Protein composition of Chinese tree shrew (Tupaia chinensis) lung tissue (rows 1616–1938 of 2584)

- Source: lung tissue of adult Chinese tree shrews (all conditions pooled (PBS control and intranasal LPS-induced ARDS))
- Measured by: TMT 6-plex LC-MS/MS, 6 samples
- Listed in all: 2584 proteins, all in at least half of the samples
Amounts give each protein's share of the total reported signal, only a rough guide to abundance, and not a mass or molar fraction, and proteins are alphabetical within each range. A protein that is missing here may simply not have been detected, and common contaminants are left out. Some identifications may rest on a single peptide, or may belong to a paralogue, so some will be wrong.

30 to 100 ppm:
LSM3 (U6 snRNA-associated Sm-like protein LSm3); TREES_T100000008 (RPE-spondin); TREES_T100000059 (DnaJ like protein subfamily A member 3, mitochondrial); TREES_T100000076 (Coronin); TREES_T100000183 (Sorting nexin-1); TREES_T100000238 (Serpin B5); TREES_T100000417 (Adenylate kinase isoenzyme 4, mitochondrial); TREES_T100000477 (Argininosuccinate lyase); TREES_T100000492 (Vitamin K epoxide reductase complex subunit 1); TREES_T100000533 (Calcium-transporting ATPase); TREES_T100000549 (Tektin-2); TREES_T100000641 (Claudin); TREES_T100000735 (Alpha-2-macroglobulin receptor-associated protein); TREES_T100000756 (C-terminal-binding protein 1); TREES_T100000798 (OX-2 membrane glycoprotein); TREES_T100000871 (Cysteine-rich with EGF-like domain protein 2); TREES_T100000907 (Hippocalcin-like protein 4); TREES_T100000944 (Axonemal dynein light intermediate polypeptide 1); TREES_T100001064 (60S ribosomal protein L7); TREES_T100001188 (Alpha-mannosidase); TREES_T100001202 (Glutaryl-CoA dehydrogenase, mitochondrial); TREES_T100001414 (Ecotropic viral integration site 5 protein like protein); TREES_T100001423 (Guanylate-binding protein 5); TREES_T100001453 (RNA-binding protein FUS); TREES_T100001592 (Protein VAC14 like protein); TREES_T100001695 (Adenine phosphoribosyltransferase).
TREES_T100002134 (Scavenger receptor class B member 1); TREES_T100002135 (Acetoacetyl-CoA synthetase); TREES_T100002257 (Proteoglycan 4); TREES_T100002292 (Splicing factor U2AF 35 kDa subunit); TREES_T100002318 (Bifunctional ATP-dependent dihydroxyacetone kinase/FAD-AMP lyase (Cyclizing)); TREES_T100002330 (DNA helicase); TREES_T100002388 (VPS9 domain-containing protein); TREES_T100002391 (Three prime repair exonuclease 1); TREES_T100002412 (Ubiquitin carboxyl-terminal hydrolase); TREES_T100002681 (Protein Niban); TREES_T100002691 (Neuroplastin); TREES_T100002735 (Glycyl-tRNA synthetase); TREES_T100002768 (DDB1-and CUL4-associated factor 7); TREES_T100002830 (Intercellular adhesion molecule 2); TREES_T100002894 (E3 ubiquitin-protein ligase AMFR); TREES_T100002969 (Junctional adhesion molecule C); TREES_T100003012 (ATP-binding cassette sub-family B member 8, mitochondrial); TREES_T100003016 (Arf-GAP with GTPase, ANK repeat and PH domain-containing protein 3); TREES_T100003071 (Ras-associated and pleckstrin homology domains-containing protein 1); TREES_T100003109 (NADH dehydrogenase [ubiquinone] 1 beta subcomplex subunit 3); TREES_T100003139 (Importin subunit alpha-2); TREES_T100003147 (Nostrin); TREES_T100003254 (Sulfurtransferase); TREES_T100003382 (Pleckstrin homology domain-containing family A member 6); TREES_T100003570 (Myosin-XVIIIa); TREES_T100003682 (Rab11 family-interacting protein 1).
TREES_T100003795 (Peptidylprolyl isomerase); TREES_T100003850 (V-type proton ATPase subunit G); TREES_T100003881 (Tubulin-specific chaperone E); TREES_T100003937 (Angiotensinogen); TREES_T100003987 (Receptor protein-tyrosine kinase); TREES_T100003996 (Biliverdin reductase A); TREES_T100004242 (Uroporphyrinogen decarboxylase); TREES_T100004283 (Leucine-rich repeat-containing protein 8A); TREES_T100004394 (Ras-related protein Rab-5C); TREES_T100004447 (Migration and invasion enhancer 1); TREES_T100004465 (LIM and SH3 domain protein 1); TREES_T100004573 (Protein FAM45A); TREES_T100004627 (Calmodulin); TREES_T100004632 (Endonuclease domain-containing 1 protein); TREES_T100004638 (Phosphatidate cytidylyltransferase); TREES_T100004692 (Synembryn-A); TREES_T100004695 (Acid trehalase-like protein 1); TREES_T100004697 (Plakophilin-3); TREES_T100004778 (Clathrin interactor 1); TREES_T100004791 (T-complex protein 1 subunit delta); TREES_T100004860 (SUMO-activating enzyme subunit 2); TREES_T100004878 (Uroplakin-1a); TREES_T100004888 (Tubulin-folding cofactor B); TREES_T100004909 (Abl interactor 1); TREES_T100004961 (Ubiquitin carboxyl-terminal hydrolase); TREES_T100005009 (Heat shock-related 70 kDa protein 2).
TREES_T100005053 (CR032 protein); TREES_T100005136 (Exocyst complex component 4); TREES_T100005177 (Single-stranded DNA-binding protein, mitochondrial); TREES_T100005273 (WASH complex subunit strumpellin); TREES_T100005287 (Ferritin); TREES_T100005412 (F-actin-capping protein subunit alpha); TREES_T100005419 (Membrane-associated guanylate kinase, WW and PDZ domain-containing protein 3); TREES_T100005479 (Ubiquitin carboxyl-terminal hydrolase 32); TREES_T100005513 (DNA ligase); TREES_T100005711 (Alpha-protein kinase 1); TREES_T100005778 (UDP-glucuronosyltransferase); TREES_T100005905 (Phosducin-like protein 3); TREES_T100005923 (Sterol 26-hydroxylase, mitochondrial); TREES_T100005995 (Rho GTPase-activating protein 27); TREES_T100006027 (Dipeptidyl peptidase 9); TREES_T100006029 (Endophilin-A2); TREES_T100006045 (Small glutamine-rich tetratricopeptide repeat-containing protein alpha); TREES_T100006111 (60S ribosomal protein L7); TREES_T100006216 (Citrate lyase subunit beta-like protein, mitochondrial); TREES_T100006281 (GDP-mannose 4,6 dehydratase); TREES_T100006422 (Protein disulfide-isomerase TMX3); TREES_T100006515 (Hexosyltransferase); TREES_T100006536 (Inositol polyphosphate 1-phosphatase); TREES_T100006746 (Nucleolysin TIA-1); TREES_T100006752 (Glucosamine--fructose-6-phosphate aminotransferase [isomerizing] 1); TREES_T100006785 (Receptor expression-enhancing protein).
TREES_T100006938 (Ras-related protein Rab-5B); TREES_T100007004 (Phosphoinositide phospholipase C); TREES_T100007076 (Cytochrome c oxidase subunit 7A-related protein, mitochondrial); TREES_T100007159 (Large neutral amino acids transporter small subunit 2); TREES_T100007221 (Dehydrogenase/reductase SDR family member 4); TREES_T100007359 (COP9 signalosome complex subunit 1); TREES_T100007388 (Ethanolamine-phosphate cytidylyltransferase); TREES_T100007577 (Alpha-1,3-mannosyl-glycoprotein 2-beta-N-acetylglucosaminyltransferase); TREES_T100007632 (60S acidic ribosomal protein P2); TREES_T100007649 (Brain protein 44); TREES_T100007839 (Ladinin-1); TREES_T100007896 (cAMP-responsive element modulator); TREES_T100008012 (COMM domain-containing protein 5); TREES_T100008357 (FAD-dependent oxidoreductase domain-containing protein 1); TREES_T100008474 (Nuclear pore complex protein Nup98-Nup96); TREES_T100008501 (Protein phosphatase methylesterase 1); TREES_T100008504 (Signal peptidase complex subunit 2); TREES_T100008542 (Tyrosine-protein phosphatase non-receptor type 1); TREES_T100008590 (Cysteine desulfurase, mitochondrial); TREES_T100008592 (RNA-binding protein 12); TREES_T100008643 (Endothelial protein C receptor); TREES_T100008705 (Transmembrane protein 201); TREES_T100008777 (MICOS complex subunit MIC10); TREES_T100008821 (Heterochromatin protein 1-binding protein 3); TREES_T100008878 (Serine/threonine-protein kinase mTOR); TREES_T100008910 (60S ribosomal protein L22).
TREES_T100009005 (Vacuolar protein sorting-associated protein 33A); TREES_T100009230 (NADH dehydrogenase [ubiquinone] 1 alpha subcomplex subunit 12); TREES_T100009343 (Hyaluronan mediated motility receptor); TREES_T100009462 (Cathepsin L1); TREES_T100009489 (Lysosome-associated membrane glycoprotein 2); TREES_T100009575 (Thioredoxin-like protein 1); TREES_T100009608 (Liprin-beta-1); TREES_T100009798 (Translocon-associated protein subunit gamma); TREES_T100009937 (Rho-associated protein kinase 1); TREES_T100009959 (L-serine dehydratase/L-threonine deaminase); TREES_T100010142 (Alanine--glyoxylate aminotransferase 2-like 2); TREES_T100010199 (Myelin protein P0); TREES_T100010202 (Protein FAM162A); TREES_T100010291 (Stabilin-1); TREES_T100010307 (Troponin C, slow skeletal and cardiac muscles); TREES_T100010370 (Dihydrolipoyllysine-residue succinyltransferase component of 2-oxoglutarate dehydrogenase complex, mitochondrial); TREES_T100010441 (ATP-dependent RNA helicase DDX1); TREES_T100010465 (Rho-associated protein kinase 2); TREES_T100010536 (Pterin-4-alpha-carbinolamine dehydratase); TREES_T100010639 (Cullin-3); TREES_T100010670 (Translocation protein SEC62); TREES_T100010678 (Programmed cell death protein 10); TREES_T100010834 (Neuroplastin); TREES_T100010864 (Putative ATP-binding cassette sub-family C member 13); TREES_T100010879 (Protein SCO1 like protein, mitochondrial); TREES_T100011058 (V-type proton ATPase subunit D).
TREES_T100011089 (Coiled-coil domain-containing protein KIAA1407); TREES_T100011142 (Rho GTPase-activating protein 30); TREES_T100011179 (alpha-1,2-Mannosidase); TREES_T100011207 (Chloride intracellular channel protein); TREES_T100011258 (Cytochrome b-c1 complex subunit 7); TREES_T100011435 (Optic atrophy 3 protein); TREES_T100011483 (Rho guanine nucleotide exchange factor 1); TREES_T100011508 (Mitochondrial import receptor subunit TOM40 like protein); TREES_T100011591 (Ras-related protein R-Ras2); TREES_T100011676 (Protein kinase C); TREES_T100011796 (Mesothelin); TREES_T100011810 (C-Jun-amino-terminal kinase-interacting protein 3); TREES_T100012008 (X-ray repair cross-complementing protein 6); TREES_T100012017 (Serine hydrolase-like protein); TREES_T100012103 (Sorting nexin); TREES_T100012228 (40S ribosomal protein S7); TREES_T100012329 (Serum paraoxonase/lactonase 3); TREES_T100012379 (Putative palmitoyltransferase ZDHHC20); TREES_T100012393 (Ribosomal protein 63, mitochondrial); TREES_T100012411 (PDZ and LIM domain protein 3); TREES_T100012416 (Long-chain-fatty-acid--CoA ligase 1); TREES_T100012442 (Coagulation factor IX); TREES_T100012576 (Vigilin); TREES_T100012581 (Protein phosphatase 1 regulatory subunit 7); TREES_T100012617 (DnaJ like protein subfamily C member 15); TREES_T100012701 (NADH dehydrogenase [ubiquinone] iron-sulfur protein 8, mitochondrial).
TREES_T100012775 (Vitamin K-dependent protein S); TREES_T100012919 (WD repeat-containing protein 11); TREES_T100013131 (BCL-6 corepressor); TREES_T100013195 (Interleukin-18); TREES_T100013216 (Guanylate cyclase soluble subunit alpha-2); TREES_T100013470 (ADP-ribosylation factor 6); TREES_T100013487 (Ig lambda chain V-I region BL2); TREES_T100013526 (Tripeptidyl-peptidase 1); TREES_T100013590 (Microtubule-associated protein RP/EB family member 3); TREES_T100013591 (Transmembrane protein 214); TREES_T100013661 (ADP-ribosylation factor 4); TREES_T100013783 (Putative ATP-dependent RNA helicase DDX23); TREES_T100013802 (Melanoma inhibitory activity protein 3); TREES_T100013808 (H/ACA ribonucleoprotein complex subunit 4); TREES_T100013809 (FUN14 domain-containing protein 2); TREES_T100013885 (Oxysterol-binding protein); TREES_T100013916 (Gamma-synuclein); TREES_T100013985 (Chloride channel CLIC-like protein 1); TREES_T100014036 (Protein FAM84B); TREES_T100014038 (LIM and cysteine-rich domains protein 1); TREES_T100014042 (Peregrin); TREES_T100014122 (Protein quaking); TREES_T100014158 (Pre-B-cell leukemia transcription factor-interacting protein 1); TREES_T100014299 (Peroxisomal membrane protein PEX16); TREES_T100014313 (Tetraspanin); TREES_T100014380 (Exosome complex component RRP43).
TREES_T100014393 (Signal transducing adapter molecule 1); TREES_T100014583 (N-alpha-acetyltransferase 15, NatA auxiliary subunit); TREES_T100014610 (V-type proton ATPase subunit F); TREES_T100014654 (BRISC and BRCA1-A complex member 1); TREES_T100014664 (Microtubule-associated protein 1S); TREES_T100014819 (Dynein heavy chain 8, axonemal); TREES_T100014862 (Exportin-5); TREES_T100015017 (Raftlin-2); TREES_T100015110 (Vacuole membrane protein 1); TREES_T100015206 (Liprin-alpha-3); TREES_T100015278 (TATA element modulatory factor); TREES_T100015288 (Serpin B6); TREES_T100015295 (Ribosyldihydronicotinamide dehydrogenase [quinone]); TREES_T100015334 (Oligoribonuclease, mitochondrial); TREES_T100015588 (40S ribosomal protein S2); TREES_T100015628 (Tubulin beta chain); TREES_T100015679 (Collagen alpha-1(IV) chain); TREES_T100015737 (Microsomal glutathione S-transferase 3); TREES_T100015757 (26S proteasome non-ATPase regulatory subunit 13); TREES_T100015847 (Putative polyprenol reductase); TREES_T100015897 (Mitochondrial pyruvate carrier); TREES_T100015900 (Protein CREG1); TREES_T100015937 (Cell division cycle and apoptosis regulator protein 1); TREES_T100015939 (Nucleolar RNA helicase 2); TREES_T100015943 (ATP-dependent RNA helicase SUPV3L1, mitochondrial); TREES_T100015950 (Core histone macro-H2A).
TREES_T100016037 (5-oxoprolinase); TREES_T100016125 (Rho guanine nucleotide exchange factor 2); TREES_T100016253 (Phosphatidylinositide phosphatase SAC2); TREES_T100016311 (Elongation factor 1-alpha 1); TREES_T100016362 ([Pyruvate dehydrogenase [acetyl-transferring]]-phosphatase 1, mitochondrial); TREES_T100016370 (UMP-CMP kinase); TREES_T100016379 (Uridine phosphorylase); TREES_T100016482 (Alpha-centractin); TREES_T100016507 (Nuclear factor NF-kappa-B p100 subunit); TREES_T100016545 (DENN domain-containing protein 5B); TREES_T100016760 (Syntaxin-7); TREES_T100016767 (Band 4.1-like protein 2); TREES_T100016770 (Rho GTPase-activating protein 18); TREES_T100016898 (Receptor-type tyrosine-protein phosphatase epsilon); TREES_T100016960 (Tyrosine-protein phosphatase non-receptor type 11); TREES_T100017077 (BRCA1-associated protein); TREES_T100017143 (Nucleoside diphosphate kinase); TREES_T100017157 (Calponin-3); TREES_T100017474 (DNA replication licensing factor MCM4); TREES_T100017721 (Rho guanine nucleotide exchange factor 12); TREES_T100017746 (Transmembrane protease serine 13); TREES_T100017770 (Mast cell carboxypeptidase A); TREES_T100017947 (Vacuolar proton pump subunit B); TREES_T100018086 (Transmembrane protein 230); TREES_T100018104 (Isocitrate dehydrogenase); TREES_T100018106 (Tyrosine-protein phosphatase non-receptor type substrate 1).
TREES_T100018129 (Major prion protein); TREES_T100018283 (Duffy antigen/chemokine receptor); TREES_T100018297 (Nicastrin); TREES_T100018437 (Calcineurin-like phosphoesterase domain-containing protein 1); TREES_T100018441 (Eukaryotic peptide chain release factor GTP-binding subunit ERF3A); TREES_T100018490 (Multidrug resistance-associated protein 1); TREES_T100018494 (VPS35 endosomal protein-sorting factor-like); TREES_T100018508 (Magnesium transporter protein 1); TREES_T100018512 (Cytochrome c oxidase subunit 7B, mitochondrial); TREES_T100018526 (60S ribosomal protein L6); TREES_T100018569 (Desmoglein-2); TREES_T100018698 (Signal peptidase complex catalytic subunit SEC11); TREES_T100018780 (Latrophilin-2); TREES_T100018808 (Mediator of RNA polymerase II transcription subunit 28); TREES_T100018888 (Synaptobrevin like protein YKT6); TREES_T100018970 (Tax1-binding protein 3); TREES_T100019115 (Rab3 GTPase-activating protein non-catalytic subunit); TREES_T100019265 (40S ribosomal protein S13); TREES_T100019320 (Tubulin-specific chaperone A); TREES_T100019327 (Basophilic leukemia-expressed protein Bles03); TREES_T100019386 (Peptidylprolyl isomerase); TREES_T100019498 (Trifunctional purine biosynthetic protein adenosine-3); TREES_T100019566 (Cyclin-dependent kinase 6); TREES_T100019567 (Cyclin-dependent kinase 6); TREES_T100019601 (Receptor activity-modifying protein 2); TREES_T100019629 (Prefoldin subunit 1).
TREES_T100019713 (Proteasome subunit beta type-10); TREES_T100019731 (Vacuolar protein sorting-associated protein 4A); TREES_T100019858 (Pantothenate kinase 4); TREES_T100019925 (Serine/arginine-rich splicing factor 2); TREES_T100019952 (CDK5 regulatory subunit-associated protein 3); TREES_T100020059 (Prolyl 4-hydroxylase subunit alpha-1); TREES_T100020223 (Latent-transforming growth factor beta-binding protein 4); TREES_T100020270 (26S proteasome non-ATPase regulatory subunit 10); TREES_T100020272 (FERM and PDZ domain-containing protein 3); TREES_T100020377 (Exocyst complex component 5); TREES_T100020480 (Serine/threonine-protein phosphatase PGAM5, mitochondrial); TREES_T100020586 (Cytochrome P450 3A12); TREES_T100020624 (Troponin I, cardiac muscle); TREES_T100020735 (Osteoclast-stimulating factor 1); TREES_T100020769 (Homeobox protein cut-like 1); TREES_T100020993 (Phospholipid transfer protein); TREES_T100021062 (Arginine and glutamate-rich protein 1); TREES_T100021120 (Syntaxin-11); TREES_T100021156 (Tissue factor); TREES_T100021157 (Rho GTPase-activating protein 29); TREES_T100021181 (Ubiquitin carboxyl-terminal hydrolase 47); TREES_T100021246 (Extracellular matrix protein 1); TREES_T100021284 (LAG1 longevity assurance like protein 2); TREES_T100021301 (Histone deacetylase); TREES_T100021451 (Protein YIPF); TREES_T100021454 (Coiled-coil domain-containing protein 56).
TREES_T100021455 (Protein sprouty like protein 4); TREES_T100021456 (Glucosamine-6-phosphate isomerase); TREES_T100021576 (S-phase kinase-associated protein 1); TREES_T100021620 (E3 UFM1-protein ligase 1); TREES_T100021693 (Ig kappa chain V-III region HAH); TREES_T100021720 (Keratin, type II cytoskeletal 8); TREES_T100021728 (Arf-GAP with coiled-coil, ANK repeat and PH domain-containing protein 2); TREES_T100021734 (MICOS complex subunit); TREES_T100021937 (Nuclear pore membrane glycoprotein 210-like protein); TREES_T100021970 (F-actin-capping protein subunit alpha); TREES_T100022016 (D-3-phosphoglycerate dehydrogenase).